**GTP-binding protein Rit1 (RIT1) in Homo sapiens**

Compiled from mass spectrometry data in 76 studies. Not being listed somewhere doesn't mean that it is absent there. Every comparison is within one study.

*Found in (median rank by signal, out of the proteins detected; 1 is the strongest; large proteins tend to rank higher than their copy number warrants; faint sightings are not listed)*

  OV81.2 cells	#510 of 7200 (1 study)
  OVCAR-3 cells	#570 of 7300 (1 study)
  OV231 cells	#920 of 7200 (1 study)
  monocyte-derived macrophages	#1700 of 5800 (2 studies, 1200 to 2200)
  PEO1 cells	#1900 of 6300 (1 study)
  IMR-32 cells	#1300 of 3200 (1 study)
  iPSC-derived macrophages	#2300 of 9100 (1 study)
  skin organoid epidermis	#2400 of 7100 (1 study)
  keratinocytes	#2000 of 4900 (1 study)
  cardiac organoids	#2700 of 6600 (1 study)
  breast	#2900 of 7300 (1 study)
  blood platelets	#2100 of 3700 (2 studies, 1700 to 2400)
  mature monocyte-derived dendritic cells (Homo sapiens with human herpesvirus 2)	#2200 of 3800 (1 study)
  blood outgrowth endothelial cells	#3200 of 8300 (1 study)
  IMR-90 cells	#3100 of 7500 (1 study)
  cardiac endothelial cells	#3400 of 8400 (1 study)
  mature monocyte-derived dendritic cells (Homo sapiens with human herpesvirus 1)	#2300 of 3800 (1 study)
  blood neutrophils	#2300 of 3600 (2 studies, 1900 to 2600)
  bone marrow mesenchymal stem cells	#2400 of 4000 (1 study)
  lung endothelial cells	#3600 of 8500 (1 study)
  monocyte-derived mature dendritic cells (Homo sapiens with Human alphaherpesvirus 2)	#2500 of 3900 (1 study)
  monocyte-derived mature dendritic cells	#2500 of 3900 (1 study)
  monocyte-derived mature dendritic cells (Homo sapiens with Human alphaherpesvirus 1)	#2500 of 3900 (1 study)
  iPSC-derived dopaminergic neurons	#3800 of 8800 (1 study)
  iPSC-derived microglia	#3300 of 6500 (1 study)
  induced hepatocytes	#3200 of 5900 (1 study)
  aortic endothelial cells	#3900 of 8600 (1 study)
  kidney endothelial cells	#3900 of 8500 (1 study)
  HUVEC	#4000 of 8500 (3 studies, 3600 to 5900)
  brain endothelial cells	#4100 of 8500 (1 study)
  peripheral blood mononuclear cells	#3500 of 6300 (1 study)
  liver endothelial cells	#4200 of 8400 (1 study)
  THP-1 macrophages	#3900 of 7100 (1 study)
  THP-1 macrophages (Homo sapiens with Vaccinia virus)	#4000 of 7200 (1 study)
  liver	#3400 of 5200 (2 studies, 1600 to 5200)
  K562 cells	#4000 of 6900 (1 study)
  iPSC-derived endothelial cells	#4000 of 6700 (1 study)
  heart left ventricle	#3700 of 5500 (1 study)
  intestinal organoid monolayers (Homo sapiens with microbial community)	#4200 of 6300 (1 study)
  lung	#4900 of 8800 (3 studies, 1600 to 5800)
  intestinal organoid monolayers	#4200 of 6300 (1 study)
  MD55A3 cells	#4800 of 7700 (1 study)
  PANC-1 cells	#5200 of 8600 (1 study)
  organotypic epidermis	#4600 of 6700 (1 study)
  kidney tubulointerstitium	#4700 of 6800 (1 study)
  iPSC-derived astrocytes (Homo sapiens with JC polyomavirus)	#4900 of 7600 (1 study)
  Jurkat cells	#5000 of 7500 (1 study)
  A-498 cells	#5000 of 7400 (1 study)
  SW1990 cells	#4900 of 7000 (1 study)
  NCI-H2030 cells	#5500 of 7900 (1 study)
  MDA-MB-231 cells	#5900 of 9400 (3 studies, 4800 to 6500)
  PC-3 cells	#5900 of 9000 (1 study)
  iPSC-derived cardiomyocytes	#6500 of 11000 (1 study)
  HEK293 cells	#5700 of 8200 (1 study)

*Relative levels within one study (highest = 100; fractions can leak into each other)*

  HCC1954 cells 100, HCC70 cells 99, HCC1187 cells 73, BT-549 cells 66, down to LCC2 cells 34
  MDA-MB-231 cells 100, BT-549 cells 67, HCC1937 cells 65, HCC2157 cells 65, down to HCC1599 cells 46
  COG-LL-356h cells 100, NALM-16 cells 94, TALL-104 cells 79, COG-LL-394h cells 73, down to 697 cells 15
  fractions of trophectoderm stem cells: extracellular vesicles 100

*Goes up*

  gefitinib (48 h) vs untreated, both with BCL6 siRNA [human A431 epidermoid carcinoma cells]: 1.3× (n=3)
  TGS1 knockdown vs control shRNA [human acute myeloid leukaemia cells]: 1.7× (n=3)
  term vs second trimester gestation [extracellular vesicles isolated from human amniotic fluid]: 2.1× (n=6)
  LPS (24 h) vs untreated [differentiated polarized monolayers of human ARPE-19 cells]: 1.5× (n=3)
  3D culture vs 2D culture [human C3A hepatocellular carcinoma cells]: 6.1× (n=3)
  day 43 vs day 0 of differentiation [human cerebral organoids derived from stem cells]: 1.8× (n=4)
  embryoid body differentiation vs undifferentiated stem cells [embryoid bodies differentiated from human HS980 embryonic stem cells vs human HS980 embryonic stem cells]: 2.6× (n=3)
  MG132 (from 2 h after infection) vs no MG132, in vaccinia virus infection at 12 h [human HFFF-TERT fibroblasts]: 1.3× (n=3)
  MVA infection with cytosine arabinoside (18 h) vs mock-infected [human HFFF-TERT telomerase-immortalised foreskin fibroblasts]: 1.8× (n=2)
  elesclomol with CuCl2 vs vehicle (DMSO) [human HT-1080 fibrosarcoma cells]: 5.2× (n=3)
  RSL3 vs vehicle (DMSO) [human HT-1080 fibrosarcoma cells]: 2.2× (n=3)
  replicative senescent vs proliferative, both ATP-supplemented [NP-40-insoluble fraction of human IMR90 lung fibroblasts]: 1.8× (n=4)
  Inflachromene (5 days) vs untreated [proliferative early-passage human IMR90 lung fibroblasts]: 1.7× (n=3)
  DMAG-17 (3 days) vs untreated [proliferative early-passage human IMR90 lung fibroblasts]: 4.1× (n=3)
  serum starvation (0.01% FBS, 1 day) vs complete medium [proliferative early-passage human IMR90 lung fibroblasts]: 2.5× (n=3)
  replicative senescent vs proliferative cells [human IMR90 lung fibroblasts]: 1.6× (n=4)
  8 uM Bortezomib (4 h) vs untreated, proliferative cells [human IMR90 lung fibroblasts]: 1.5× (n=4)
  8 uM Bortezomib (4 h) vs untreated, senescent cells [human IMR90 lung fibroblasts]: 1.8× (n=4)
  induced hepatocytes vs iPSCs, both control [induced hepatocytes differentiated from human iPSCs in culture vs human induced pluripotent stem cells]: 9.2× (n=5)
  day 60 vs day 5 of maturation, wild type [human iPSC-derived cardiomyocytes]: 13× (n=3)
  day 60 vs day 5 of maturation, cTnC D65A mutant [human iPSC-derived cardiomyocytes]: 16× (n=3)
  iPSC-derived endothelial cells (day 21) vs undifferentiated iPSCs [human iPSC-derived endothelial cells vs human induced pluripotent stem cells]: 11× (n=3)
  day 3 of neuronal differentiation vs undifferentiated iPSCs [human KOLF2.1J iPSCs differentiated into neurons in culture]: 4.2× (n=5)
  day 7 of neuronal differentiation vs undifferentiated iPSCs [human KOLF2.1J iPSCs differentiated into neurons in culture]: 1.9× (n=5)
  day 10 of neuronal differentiation vs undifferentiated iPSCs [human KOLF2.1J iPSCs differentiated into neurons in culture]: 2.2× (n=5)
  day 14 of neuronal differentiation vs undifferentiated iPSCs [human KOLF2.1J iPSCs differentiated into neurons in culture]: 2.4× (n=5); this study has 2 more such comparisons
  day 9 of differentiation vs day 0 iPSCs [human Ff-I01 iPSCs differentiated into hepatocyte-like cells in 2D culture]: 1.9× (n=3)
  day 11 of differentiation vs day 0 iPSCs [human Ff-I01 iPSCs differentiated into hepatocyte-like cells in 2D culture]: 2.3× (n=3)
  day 13 of differentiation vs day 0 iPSCs [human Ff-I01 iPSCs differentiated into hepatocyte-like cells in 2D culture]: 2.4× (n=3)
  pitavastatin (24 h) vs DMSO, in LacZ-expressing cells [chronically BRAF-inhibitor adapted human K029A melanoma cells]: 2.3× (n=3)
  compound T (48 h) vs DMSO [human LNCaP cells]: 2.4× (n=3)
  FGF2 (24 h) vs control [human MCF-7 breast cancer cells]: quantified only in FGF2 24 h (n=3)
  tamoxifen-resistant (TAMR) vs parental, both serum-starved and unstimulated [human MCF7 breast cancer cells]: 8.8× (n=3)
  long-term estrogen deprivation vs parental regular medium [human MCF7 breast cancer cells]: 2.9× (n=3)
  compound T (48 h) vs DMSO [human PC3 cells]: 1.7× (n=3)
  day 8 vs day 0 of neuronal induction, 2D culture [human ReNcell neural stem cells differentiated into neurons]: 1.6× (n=2)
  miR-143 mimic vs scrambled control miRNA [primary human retinal endothelial cells]: 1.8× (n=4)
  10 µM TBBPA vs DMSO (8 days) [in vitro differentiated human SGBS adipocytes]: 5.5× (n=4)
  10 µM TCBPA vs DMSO (8 days) [in vitro differentiated human SGBS adipocytes]: 2.2× (n=4)
  differentiated vs undifferentiated, wild type [human SH-SY5Y neuroblastoma cells]: quantified only in Diff WT (n=3)
  hypoxia vs normoxia, both at pH 6.4 [human SW1222 colorectal cancer cells]: 2.8× (n=3)
  acidic pH 6.4 vs pH 7.4, both in hypoxia [human SW1222 colorectal cancer cells]: 2.2× (n=3)
  reconditioning with whole blood vs decellularized [tissue-engineered human veins]: 1.3× (n=15)
  100 mM ethanol for 48 h vs untreated [human VL-17A cells (HepG2 derivative overexpressing alcohol dehydrogenase and CYP2E1)]: 4.1× (n=5)

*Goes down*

  EBV infection (2 days) vs uninfected [primary B cells isolated from human peripheral blood and cultured]: 1.5× (n=3)
  EBV infection (4 days) vs uninfected [primary B cells isolated from human peripheral blood and cultured]: 3.3× (n=3)
  EBV infection (7 days) vs uninfected [primary B cells isolated from human peripheral blood and cultured]: 3.2× (n=3)
  EBV infection (14 days) vs uninfected [primary B cells isolated from human peripheral blood and cultured]: 2.8× (n=3)
  EBV infection (28 days) vs uninfected [primary B cells isolated from human peripheral blood and cultured]: 2× (n=3)
  day 1 vs day 0 of neuronal differentiation [H9 human embryonic stem cells differentiating into induced neurons by NGN2 induction]: 4.2× (n=2)
  day 2 vs day 0 of neuronal differentiation [H9 human embryonic stem cells differentiating into induced neurons by NGN2 induction]: 3.2× (n=2)
  day 4 vs day 0 of neuronal differentiation [H9 human embryonic stem cells differentiating into induced neurons by NGN2 induction]: 1.8× (n=2)
  day 6 vs day 0 of neuronal differentiation [H9 human embryonic stem cells differentiating into induced neurons by NGN2 induction]: 1.5× (n=2); this study has 3 more such comparisons
  JC polyomavirus infection (day 21) vs mock infection [small extracellular vesicles from the supernatant of human iPSC-derived astrocytes]: 2.1× (n=4)
  JC polyomavirus infection (day 28) vs mock infection [small extracellular vesicles from the supernatant of human iPSC-derived astrocytes]: 2.1× (n=4)
  HSV-1 (MOI 1, 5 days) vs mock infection [human iPSC-derived (KOLF2.1J) neurons differentiated for 21 days]: 2.1× (n=3)
  WEHI-092 (10 µM, 24 h) vs DMSO [human MDA-MB-231 breast cancer cells]: 1.6× (n=5)
  WEHI-092 (24 h) vs DMSO [human MDA-MB-231 breast cancer cells]: 1.6× (n=5)

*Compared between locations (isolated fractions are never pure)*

  immortalized HCMEC/D3 cells vs primary HBMVEC [Homo sapiens]: 6× lower (n=3)
  HUVECs vs iPSCs [Homo sapiens]: 11× higher (n=3)
  extracellular vesicles vs whole cell lysate [Homo sapiens trophectoderm stem cells]: quantified only in EVs (n=6)